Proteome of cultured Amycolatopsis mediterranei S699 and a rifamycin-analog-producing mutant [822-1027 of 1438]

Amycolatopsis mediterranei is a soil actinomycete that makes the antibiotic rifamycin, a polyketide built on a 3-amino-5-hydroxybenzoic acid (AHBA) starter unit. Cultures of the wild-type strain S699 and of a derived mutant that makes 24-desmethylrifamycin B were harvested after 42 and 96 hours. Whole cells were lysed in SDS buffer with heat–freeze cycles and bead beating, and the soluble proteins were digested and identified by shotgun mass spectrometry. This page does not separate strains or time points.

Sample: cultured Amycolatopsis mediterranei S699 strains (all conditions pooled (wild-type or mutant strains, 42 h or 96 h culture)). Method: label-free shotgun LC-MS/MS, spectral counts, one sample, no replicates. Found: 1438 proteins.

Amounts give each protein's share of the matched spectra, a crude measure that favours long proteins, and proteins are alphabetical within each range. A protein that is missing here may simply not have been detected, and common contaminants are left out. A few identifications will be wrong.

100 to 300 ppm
Symbol	Name
AMED_0027	SARP family transcriptional regulator fused with ATPase domain
AMED_0056	FHA domain-containing protein
AMED_0063	Secreted protein
AMED_0118	Methyltransferase type 11 domain-containing protein
AMED_0176	Uncharacterized protein
AMED_0214	Long-chain-fatty-acyl-CoA reductase
AMED_0237	PPE family domain-containing protein
AMED_0244	Glutamate carboxypeptidase II
AMED_0429	YbaK-like protein
AMED_0584	N-acetyltransferase domain-containing protein
AMED_0733	WXG100 family type VII secretion target
AMED_0755	Amidase
AMED_0769	Anti-sigma-D factor RsdA sigma factor binding region domain-containing protein
AMED_0792	Putative serine/threonine protein kinase
AMED_0856	ATPase component of ABC-type sugar transport system
AMED_0906	Phosphoglucomutase
AMED_0919	AIG2 family protein
AMED_0924	Glyoxalase/bleomycin resistance protein/dioxygenase
AMED_1016	Mannose-1-phosphate guanylyltransferase
AMED_1069	Putative serine protease
AMED_1136	Transmembrane cation transporter
AMED_1275	DUF2336 domain-containing protein
AMED_1450	Uncharacterized protein
AMED_1782	FMN-linked alkanal monooxygenase
AMED_1794	Metal-binding protein
AMED_1810	Short-chain dehydrogenase
AMED_1887	Periplasmic substrate-binding component of ABC-type sugar transport system
AMED_1928	OHCU decarboxylase
AMED_2012	YCII-related domain-containing protein
AMED_2013	Nucleotide-diphosphate-sugar epimerase/NmrA family protein
AMED_2133	Alpha/beta hydrolase
AMED_2170	Uncharacterized protein
AMED_2216	Carbonic anhydrase fused with sulfate permease
AMED_2448	Cyclase/dehydrase
AMED_2495	DUF899 domain-containing protein
AMED_2630	3-hydroxyacyl-CoA dehydrogenase
AMED_2664	DUF2630 domain-containing protein
AMED_2757	Coenzyme A biosynthesis bifunctional protein CoaBC
AMED_2789	Pyridoxamine 5'-phosphate oxidase
AMED_2960	Cell division initiation protein
AMED_2985	ROK family transcriptional regulator
AMED_3009	DinB-like domain-containing protein
AMED_3039	Carbon-monoxide dehydrogenase large subunit
AMED_3053	Anti-anti-sigma factor
AMED_3948	Mycothiol-dependent maleylpyruvate isomerase metal-binding domain-containing protein
AMED_4182	WXG100 family type VII secretion target
AMED_4647	Putative alpha-1,2-mannosidase
AMED_4663	DUF3090 domain-containing protein
AMED_4692	Activator of HSP90 ATPase
AMED_4977	Aldo/keto reductase
AMED_5406	ATPase component of ABC-type multidrug transport system
AMED_5887	Anti-sigma factor antagonist
AMED_6238	Cytochrome P450
AMED_6287	Putative oxidoreductase
AMED_6304	Uncharacterized protein
AMED_6321	Uncharacterized protein
AMED_6328	Phosphoesterase, RecJ-like protein
AMED_6342	DUF4439 domain-containing protein
AMED_6597	Serine protease inhibitor serpin-like protein
AMED_6898	Putative metal-binding protein
AMED_6925	ROK family transcriptional regulator
AMED_7018	Cytochrome P450
AMED_7057	Oxidoreductase
AMED_7672	Hydrolase
AMED_7724	Uncharacterized protein
AMED_7857	Short-chain dehydrogenase
AMED_7972	Two-component system sensor kinase
AMED_7987	Cytochrome P450
AMED_7995	IclR family transcriptional regulator
AMED_8335	Two-component system response regulator
AMED_8352	Threonine dehydrogenase and related Zn-dependent dehydrogenase
AMED_8566	LytR/CpsA/Psr regulator C-terminal domain-containing protein
AMED_8646	YCII-related domain-containing protein
AMED_8751	PPE family domain-containing protein
AMED_8814	Fido domain-containing protein
AMED_8842	Glutaredoxin-like protein
AMED_8843	Beta-lactamase class B
AMED_8943	Protein phosphatase
AMED_8950	Integral membrane protein
AMED_9038	DUF5753 domain-containing protein
AMED_9057	Beta-lactamase-like protein
AMED_9152	Short-chain dehydrogenase/reductase SDR
AMED_9196	Acyl-CoA dehydrogenase
AMED_9235	DoxX family protein
amiA	N-acetylmuramoyl-L-alanine amidase
ampC	Beta-lactamase class C
aroB	3-dehydroquinate synthase
atpB	ATP synthase subunit a
atpC	ATP synthase epsilon chain
cmk	Cytidylate kinase
coaD	Phosphopantetheine adenylyltransferase
cobH	Precorrin-8X methylmutase
cooC	CO dehydrogenase maturation factor
cutA	Periplasmic divalent cation tolerance protein
dcd	dCTP deaminase
def	Peptide deformylase
dxr	1-deoxy-D-xylulose 5-phosphate reductoisomerase
fadD	Long-chain acyl-CoA synthetase
fruR	DeoR family transcriptional regulator
fur	Fur family transcriptional regulator
ggt	Gamma-glutamyltranspeptidase
glgB	1,4-alpha-glucan branching enzyme GlgB
glxK	Glycerate kinase
gmk	Guanylate kinase
gpsA	Glycerol-3-phosphate dehydrogenase
gudD	Glucarate dehydratase
hemH	Ferrochelatase
hisH	Imidazole glycerol phosphate synthase subunit HisH
hpf	Ribosome hibernation promoting factor
iolG	Myo-inositol 2-dehydrogenase
ligC	ATP-dependent DNA ligase
lipA	Lipoyl synthase
menB	1,4-dihydroxy-2-naphthoyl-CoA synthase
mmsB	3-hydroxyisobutyrate dehydrogenase
mraZ	Transcriptional regulator MraZ
nudC	NAD+ diphosphatase
nuoC	NADH-quinone oxidoreductase subunit C
nuoF	NADH-quinone oxidoreductase subunit F
O52543	Uncharacterized protein
O52567	Putative flavin-dependent oxidoreductase
panC	Pantothenate synthetase
pdhB	Pyruvate dehydrogenase E1 component subunit beta
phnB	PhnB protein
pncB	Nicotinate phosphoribosyltransferase
prfA	Peptide chain release factor 1
ptpS	6-pyruvoyl tetrahydropterin synthase
pyrF	Orotidine 5'-phosphate decarboxylase
pyrH	Uridylate kinase
qcrC	Ubiquinol-cytochrome c reductase cytochrome c subunit
qdb	UDP-sulfoquinovose synthase
RAM_00425	TetR family transcriptional regulator
RAM_00535	Gamma-glutamyltransferase
RAM_00955	Uncharacterized protein
RAM_00960	Glutathionylspermidine synthase
RAM_01185	Uncharacterized protein
RAM_02540	Fructose-2,6-bisphosphatase
RAM_03750	Uncharacterized protein
RAM_03795	Beta-lactamase-like protein
RAM_04985	Myo-inositol-1(Or 4)-monophosphatase
RAM_05160	Glycosyl transferase
RAM_06320	Uncharacterized protein
RAM_07615	ABC transporter substrate-binding protein
RAM_07985	Universal stress protein
RAM_08080	Sugar ABC transporter periplasmic protein
RAM_09850	Nitrogen regulatory protein P-II
RAM_10035	Glyoxalase/bleomycin resistance protein/dioxygenase
RAM_10370	Uncharacterized protein
RAM_12490	Carboxylesterase
RAM_12560	Acyl-CoA thioesterase II
RAM_13400	Uncharacterized protein
RAM_13485	Serine/threonine protein kinase
RAM_13790	Uncharacterized protein
RAM_14085	Ribulose-phosphate 3-epimerase
RAM_15740	Uncharacterized protein
RAM_15865	Uncharacterized protein
RAM_16120	Uncharacterized protein
RAM_17370	TetR family transcriptional regulator
RAM_20870	Activator of HSP90 ATPase
RAM_23610	Phosphoglycerate mutase
RAM_23755	Uncharacterized protein
RAM_24865	HTH type 11 transcriptional regulator
RAM_25030	HAD family hydrolase
RAM_26655	Uncharacterized protein
RAM_27675	Antibiotic biosynthesis monooxygenase
RAM_29000	Hydrolase
RAM_32190	Acetyltransferase
RAM_32340	Uncharacterized protein
RAM_33975	Uncharacterized protein
RAM_34235	2-nitropropane dioxygenase
RAM_34285	Glyoxalase/bleomycin resistance protein/dioxygenase
RAM_39645	Uncharacterized protein
RAM_40480	Succinate-semialdehyde dehydrogenase (NADP+)
RAM_40515	Uncharacterized protein
RAM_41610	Uncharacterized protein
RAM_42285	Uncharacterized protein
RAM_42340	ABC transport system ATP-binding protein
RAM_43120	Enoyl-CoA hydratase
RAM_44895	Uncharacterized protein
RAM_46285	Uncharacterized protein
RAM_46860	Sugar ABC transporter ATPase
recG	ATP-dependent DNA helicase RecG
recQ	ATP-dependent DNA helicase RecQ
rifB	Rifamycin polyketide synthase
rifG	3-dehydroquinate synthase
rifJ	3-dehydroquinate dehydratase
rifT	RifT
rimM	Ribosome maturation factor RimM
rimO	Ribosomal protein S12 methylthiotransferase RimO
rimP	Ribosome maturation factor RimP
rmuC	DNA recombination protein RmuC
rpmE	50S ribosomal protein L31 type B
rpoE	RNA polymerase sigma-70 factor, ECF subfamily
rpsL	30S ribosomal protein S12
rpsN	30S ribosomal protein S14
ssuB	ATPase component of ABC-type sulfonate/nitrate/taurine transport system
suhB	Inositol-1-monophosphatase
thiE	Thiamine-phosphate synthase
tmk	dTMP kinase
truB	tRNA pseudouridine synthase B
ung	Uracil-DNA glycosylase
uppS	Isoprenyl transferase
vicR	Two-component system response regulator
xylA	Xylose isomerase
xylB	Xylulose kinase
yjfH	RNA methyltransferase YjfH
ytrA	GntR family transcriptional regulator